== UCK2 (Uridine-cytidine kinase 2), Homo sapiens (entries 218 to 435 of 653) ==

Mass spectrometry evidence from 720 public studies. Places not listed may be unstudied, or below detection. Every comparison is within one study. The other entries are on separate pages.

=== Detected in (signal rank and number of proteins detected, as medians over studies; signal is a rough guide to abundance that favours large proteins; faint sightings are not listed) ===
  OE33 cells	no. 2500 of 5500 (1 study)
  293T cells	no. 2500 of 5400 (2 studies, 2000 to 3100)
  LNCaP AI cells	no. 2800 of 6700 (1 study)
  PC-3 cells	no. 2600 of 5800 (8 studies, middle half 2200 to 3300)
  1BR3-hTERT cells	no. 3000 of 7400 (1 study)
  BeWo b30 cells	no. 2200 of 4000 (1 study)
  A549 cells (Homo sapiens with Severe acute respiratory syndrome coronavirus 2)	no. 2200 of 4100 (4 studies, 1400 to 4100)
  451Lu cells	no. 2200 of 4000 (1 study)
  NALM-6 cells	no. 3200 of 8100 (1 study)
  mobilized peripheral blood CD34+ cells	no. 3200 of 8300 (1 study)
  NCH82 cells	no. 1800 of 2600 (1 study)
  Ishikawa cells	no. 2900 of 6800 (1 study)
  GAMG cells	no. 3000 of 7400 (1 study)
  A549-hACE2 cells (Homo sapiens with Severe acute respiratory syndrome coronavirus 2)	no. 2900 of 6700 (1 study)
  DAOY cells	no. 2700 of 5900 (2 studies, 1600 to 3900)
  embryonic stem cells	no. 3000 of 7200 (5 studies, 2700 to 3800)
  NB1 cells	no. 3200 of 8300 (2 studies, 2000 to 4500)
  293T cells (Homo sapiens with Severe acute respiratory syndrome coronavirus 2)	no. 3100 of 7600 (1 study)
  Capan-2 cells	no. 2500 of 4900 (1 study)
  KGN cells	no. 2100 of 3500 (1 study)
  SH-SY5Y cells	no. 3100 of 7500 (11 studies, middle half 2400 to 3800)
  Patu-T cells	no. 1900 of 2800 (1 study)
  KBM-7 cells	no. 3100 of 7500 (1 study)
  OVSAHO cells	no. 2500 of 5000 (1 study)
  CD8+ CAR-T cells	no. 2900 of 6400 (1 study)
  pericytes (Homo sapiens with Human immunodeficiency virus 1 with Severe acute respiratory syndrome coronavirus 2)	no. 2900 of 6500 (1 study)
  MOLT-4 cells	no. 2700 of 5600 (2 studies, 2100 to 3300)
  bone marrow stromal stem cells	no. 2200 of 3700 (1 study)
  PEO1 cells	no. 2900 of 6300 (1 study)
  SET-2 cells	no. 2800 of 5900 (1 study)
  LM2 cells	no. 3100 of 7400 (1 study)
  dermal microvascular endothelial cells	no. 3000 of 6700 (2 studies, 1500 to 4400)
  U251 cells	no. 3000 of 6600 (2 studies, 2300 to 3600)
  HGEK-16 gingival keratinocytes	no. 2000 of 3100 (1 study)
  bladder cancer cell lines	no. 2600 of 4900 (1 study)
  HUVEC	no. 3000 of 6500 (5 studies, 2800 to 4100)
  pancreatic stellate cells	no. 2400 of 4200 (1 study)
  OCI-Ly1 cells	no. 3300 of 7900 (1 study)
  KYSE-270 cells	no. 3400 of 8300 (1 study)
  neural progenitor cells	no. 3200 of 7500 (2 studies)
  EGI-1 cells	no. 2800 of 5800 (1 study)
  naive pluripotent stem cells	no. 2400 of 4300 (1 study)
  HaCaT cells (Homo sapiens with Human alphaherpesvirus 1)	no. 2800 of 5800 (1 study)
  gastric cancer cell lines	no. 3200 of 7500 (1 study)
  Caco-2 cells (Homo sapiens with Severe acute respiratory syndrome coronavirus 2)	no. 2600 of 4900 (3 studies, 2200 to 4400)
  liver sinusoidal endothelial cells	no. 3100 of 6800 (1 study)
  Kasumi-1 cells	no. 2700 of 5000 (2 studies, 2500 to 2800)
  blastocyst	no. 2800 of 5800 (1 study)
  cardiac fibroblasts	no. 2300 of 3900 (1 study)
  NCI-H292 cells	no. 2900 of 6000 (1 study)
  SW1990 cells	no. 3200 of 7000 (1 study)
  osteosarcoma cells	no. 3200 of 7100 (1 study)
  iPSC-derived dopaminergic neurons	no. 3500 of 8800 (1 study)
  HGEK-16 gingival keratinocytes (Homo sapiens with Aggregatibacter actinomycetemcomitans)	no. 2200 of 3300 (1 study)
  AMO-1 cells	no. 2800 of 5300 (1 study)
  A549-hACE2 cells	no. 3100 of 6700 (1 study)
  OKF6/TERT1 cells	no. 2500 of 4100 (1 study)
  gingival fibroblasts (Homo sapiens with Human alphaherpesvirus 1)	no. 2800 of 5200 (1 study)
  T47D cells	no. 2800 of 5200 (6 studies, 2000 to 3800)
  pericytes (Homo sapiens with Severe acute respiratory syndrome coronavirus 2)	no. 3100 of 6500 (1 study)
  HCC1937 cells	no. 2500 of 4100 (1 study)
  H441 cells	no. 3400 of 7700 (2 studies, 2900 to 3900)
  SEM cells	no. 3500 of 8100 (1 study)
  HCCLM3 cells	no. 3000 of 5800 (1 study)
  MEL202 R625G-DEG cells	no. 3500 of 7900 (1 study)
  NCI-H838 cells	no. 2200 of 3100 (1 study)
  HSMM-C3 cells	no. 2500 of 4100 (1 study)
  Panc 10.05 cells	no. 2900 of 5500 (1 study)
  mesenchymal stem cells	no. 3300 of 7200 (2 studies, 2700 to 4000)
  TT cells	no. 3500 of 8100 (1 study)
  giant cell tumor of bone cells	no. 3300 of 7000 (1 study)
  SNU-C5 cells (Homo sapiens with Escherichia coli)	no. 3800 of 9100 (1 study)
  HK-2 cells (Homo sapiens with Severe acute respiratory syndrome coronavirus 2)	no. 2600 of 4300 (1 study)
  HFFF2 cells	no. 3300 of 6700 (1 study)
  BT-20 cells	no. 3100 of 6000 (2 studies, 2500 to 3700)
  SKOV3-IP1 cells	no. 3200 of 6300 (1 study)
  AsPC-1 cells	no. 2900 of 5300 (2 studies, 2600 to 3300)
  SK-MEL-239 cells	no. 2800 of 4700 (1 study)
  SCaBER cells	no. 3000 of 5400 (1 study)
  glioblastoma cells	no. 3000 of 5400 (4 studies, 2000 to 5900)
  mammary epithelial and breast cancer cell lines	no. 2700 of 4300 (1 study)
  SNU-C5 cells	no. 3600 of 8000 (1 study)
  luminal progenitor cells	no. 3100 of 5800 (1 study)
  HEK293T cells (Homo sapiens with Severe acute respiratory syndrome coronavirus 2)	no. 3000 of 5200 (1 study)
  NCI-H1568 cells	no. 3500 of 7200 (1 study)
  iPSC-derived neurons	no. 3400 of 6800 (4 studies, 1400 to 4300)
  MDA-MB-231-LM2 cells	no. 3100 of 5600 (1 study)
  keratinocytes	no. 2700 of 4200 (3 studies, 2400 to 3000)
  iPSC-derived endothelial cells	no. 3400 of 6700 (1 study)
  pericytes	no. 3300 of 6500 (1 study)
  aortic endothelial cells	no. 3800 of 8600 (1 study)
  VCaP cells	no. 3500 of 7100 (1 study)
  HFFF-TERT fibroblasts (Homo sapiens with Vaccinia virus)	no. 3500 of 6900 (2 studies, 2600 to 4300)
  SK-BR-3 cells	no. 3100 of 5600 (3 studies, 1100 to 3800)
  fibroblasts (Homo sapiens with human cytomegalovirus)	no. 3400 of 6600 (1 study)
  brain endothelial cells	no. 3900 of 8500 (1 study)
  DKFZ-BT40 cells	no. 3200 of 5600 (1 study)
  skin organoid epidermis	no. 3600 of 7100 (1 study)
  SU.86.86 cells	no. 3800 of 7900 (1 study)
  KMS-34 cells	no. 2900 of 4700 (1 study)
  BT-549 cells	no. 3300 of 5900 (4 studies, 2100 to 4000)
  bone marrow mesenchymal stem cells	no. 3600 of 7100 (1 study)
  cancer-associated fibroblasts	no. 3500 of 6700 (2 studies, 3100 to 3900)
  H4 cells	no. 3000 of 5100 (1 study)
  fibroblasts (Homo sapiens with Human betaherpesvirus 5)	no. 3500 of 6900 (1 study)
  JJN-3 cells	no. 3900 of 8400 (1 study)
  skin fibroblasts	no. 3200 of 5700 (3 studies, 3200 to 5500)
  Huh7 cells (Homo sapiens with Severe acute respiratory syndrome coronavirus 2)	no. 3700 of 7600 (1 study)
  WaGa cells (Homo sapiens with Merkel cell polyomavirus)	no. 2800 of 4200 (1 study)
  stem cell-derived islets	no. 2900 of 4700 (1 study)
  lung microvascular endothelial cells	no. 2900 of 4600 (1 study)
  umbilical vein endothelial cells	no. 3300 of 5900 (3 studies, 2900 to 3500)
  HEL cells	no. 3200 of 5500 (1 study)
  MAST109 cells	no. 4100 of 8700 (1 study)
  cerebral organoids	no. 3700 of 7200 (4 studies, 3300 to 5000)
  HPAC cells	no. 3400 of 6100 (1 study)
  THP-1 macrophages	no. 3200 of 5500 (5 studies, 3200 to 3800)
  acute myeloid leukemia cells	no. 2900 of 4300 (1 study)
  iPSC-derived myoblasts	no. 3300 of 5700 (1 study)
  LPS141 cells	no. 3600 of 6600 (1 study)
  colorectal tumor	no. 4000 of 8000 (2 studies, 3800 to 4100)
  SCC13 cells	no. 2900 of 4400 (1 study)
  DKFZ-BT66 cells	no. 3400 of 5700 (1 study)
  K029A cells	no. 3600 of 6600 (1 study)
  VL-17A cells	no. 3500 of 6100 (1 study)
  jejunal mucosa	no. 3600 of 6400 (1 study)
  CaOV3 cells	no. 3200 of 5000 (1 study)
  bronchial epithelial cells	no. 3300 of 5500 (1 study)
  iPSC-derived cardiac cells	no. 3700 of 6800 (1 study)
  glioma stem cells	no. 4200 of 8500 (2 studies, 3600 to 4700)
  HFFF-TERT fibroblasts	no. 3800 of 6900 (2 studies, 2800 to 4700)
  dermal fibroblasts	no. 3600 of 6400 (3 studies, 2000 to 3700)
  RCC4 cells	no. 3600 of 6300 (1 study)
  Calu-3 cells	no. 3900 of 7400 (2 studies, 2900 to 4900)
  trophoblast stem cells	no. 3000 of 4400 (1 study)
  cultured breast cell line	no. 3800 of 6900 (1 study)
  CD34+ hematopoietic stem/progenitor cells	no. 3800 of 7000 (1 study)
  SK-OV-3 cells	no. 3200 of 4900 (2 studies)
  breast tumor	no. 3400 of 5400 (2 studies, 2700 to 4100)
  bronchial epithelial cells (Homo sapiens with Severe acute respiratory syndrome-related coronavirus)	no. 3400 of 5400 (1 study)
  TIG-3 cells	no. 3800 of 6700 (1 study)
  Mast97 cells	no. 4400 of 8700 (1 study)
  Hs 578T cells	no. 3500 of 5500 (1 study)
  cardiac organoids	no. 3800 of 6600 (1 study)
  SNU-423 cells	no. 3800 of 6600 (1 study)
  HFF-1 cells (Homo sapiens with Human betaherpesvirus 5)	no. 3300 of 5100 (1 study)
  myotubes	no. 3300 of 4800 (1 study)
  foreskin fibroblasts	no. 4000 of 7200 (1 study)
  COR-L24 cells	no. 4300 of 8500 (1 study)
  ovarian clear cell carcinoma cells	no. 3700 of 6100 (1 study)
  induced neurons	no. 4400 of 8700 (2 studies, 3600 to 5300)
  THP-1 macrophages (Homo sapiens with Vaccinia virus)	no. 4000 of 7200 (1 study)
  T-ALL cells	no. 4100 of 7500 (1 study)
  KURAMOCHI cells	no. 3400 of 5100 (1 study)
  cultured adipocytes	no. 3700 of 6000 (1 study)
  Caco-2 cells	no. 3500 of 5200 (5 studies, 1600 to 4400)
  CD4+ T cells	no. 4200 of 7700 (2 studies, 4000 to 4500)
  bronchial epithelial cells (Homo sapiens with Severe acute respiratory syndrome coronavirus 2)	no. 3500 of 5400 (1 study)
  SK-MEL-28 cells	no. 5000 of 11000 (1 study)
  colon organoids	no. 4200 of 7500 (1 study)
  PNT1A cells	no. 3500 of 5300 (1 study)
  Hep3B2.1-7 cells	no. 4000 of 6600 (1 study)
  kidney endothelial cells	no. 4500 of 8500 (1 study)
  cardiac endothelial cells	no. 4500 of 8400 (1 study)
  jejunal enterocytes	no. 3900 of 6200 (1 study)
  ovarian tumor	no. 4700 of 8900 (1 study)
  CD4+ CAR-T cells	no. 3500 of 5100 (1 study)
  ARPE-19 cells	no. 4500 of 8300 (1 study)
  RC-K8 cells	no. 4400 of 7800 (1 study)
  liver endothelial cells	no. 4600 of 8400 (1 study)
  Calu-3 cells (Homo sapiens with Severe acute respiratory syndrome coronavirus 2)	no. 4300 of 7400 (3 studies, 3000 to 4700)
  differentiated neural progenitor cells	no. 3900 of 5900 (1 study)
  iPSC-derived cardiomyocytes	no. 4700 of 8600 (2 studies, 3700 to 5600)
  pancreas	no. 4000 of 6300 (2 studies, 3700 to 4300)
  lung endothelial cells	no. 4700 of 8500 (1 study)
  iPSC-derived neuronal cells	no. 4500 of 7600 (1 study)
  blood outgrowth endothelial cells	no. 4700 of 8300 (1 study)
  NCI-H660 cells	no. 5000 of 9500 (1 study)
  LS180 cells	no. 5300 of 11000 (1 study)
  exocrine pancreas parenchyma	no. 3900 of 5900 (1 study)
  placenta barrier model	no. 4300 of 7000 (1 study)
  peripheral blood leukemia cells	no. 3900 of 5800 (1 study)
  KM12L4a cells	no. 3900 of 5600 (1 study)
  breast	no. 4000 of 5900 (1 study)
  KCNR cells	no. 4900 of 8700 (1 study)
  cortical organoids	no. 4100 of 6100 (1 study)
  enteroids	no. 4200 of 6300 (1 study)
  HFFF-TERT fibroblasts (Homo sapiens with Human betaherpesvirus 5)	no. 4200 of 6200 (1 study)
  exocrine pancreas	no. 4400 of 6700 (1 study)
  endothelial colony forming cells	no. 5000 of 8300 (1 study)
  pancreatic islets	no. 4600 of 6900 (1 study)
  colon goblet cells	no. 4600 of 6800 (1 study)
  mesangial cells	no. 4800 of 6800 (1 study)
  MCF7 and T47D cells	no. 5000 of 7400 (1 study)
  iPSC-derived macrophages	no. 5600 of 9100 (1 study)
  microglia	no. 5000 of 7200 (1 study)
  D283 Med cells	no. 5800 of 9600 (1 study)
  lentoid bodies	no. 5600 of 8700 (1 study)
  lung	no. 5600 of 8800 (3 studies, 930 to 6000)
  medulloblastoma	no. 5600 of 8200 (1 study)
  medulloblastoma tumor	no. 5700 of 8300 (1 study)
  kidney tubular epithelial cells	no. 6100 of 9200 (1 study)
  head and neck squamous cell carcinoma tumor	no. 6200 of 9200 (1 study)

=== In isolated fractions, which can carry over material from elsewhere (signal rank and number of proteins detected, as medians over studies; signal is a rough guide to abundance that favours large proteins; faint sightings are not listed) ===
  LAPC-4 cells, extracellular vesicles	no. 420 of 5600 (1 study)
  SHEP21N cells, membranes	no. 340 of 3200 (1 study)
  T128 cells, cell surface	no. 570 of 2800 (1 study)
  HEK293F cells, cytoplasm	no. 950 of 5700 (1 study)
  AMO-1 cells, cell surface	no. 670 of 2600 (1 study)
  HEK293 cells, cytosol	no. 790 of 3500 (1 study)
  IMR-90 cells, insoluble fraction	no. 1200 of 7300 (1 study)
  BLaER1 cells, chromatin	no. 1400 of 4800 (1 study)
  foreskin fibroblasts, cytoplasm	no. 1700 of 5900 (1 study)
  glioblastoma cells, mitochondria-associated membranes	no. 2000 of 7500 (1 study)

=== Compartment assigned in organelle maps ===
  cytosol	U2OS cells, NCI-H1568 cells, NCI-H2009 cells, Flp-In 293 cells, HEK293 cells, SGBS preadipocytes, THP-1 cells, CFBE41o- cells, A549 cells

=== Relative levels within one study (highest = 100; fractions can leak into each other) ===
  autonomic ganglia cancer cell lines 100, haematopoietic and lymphoid cancer cell lines 67, liver cancer cell lines 59, skin cancer cell lines 57, down to upper aerodigestive tract cancer cell lines 32
  HCC1599 cells 100, BT-549 cells 72, MDA-MB-468 cells 68, HCC1937 cells 62, down to SUM185PE cells 40
  liver sinusoidal endothelial cells 100, hepatic stellate cells 30, hepatocytes 8, Kupffer cells 6
  induced pluripotent stem cells 100, embryoid bodies 72, foreskin fibroblasts 39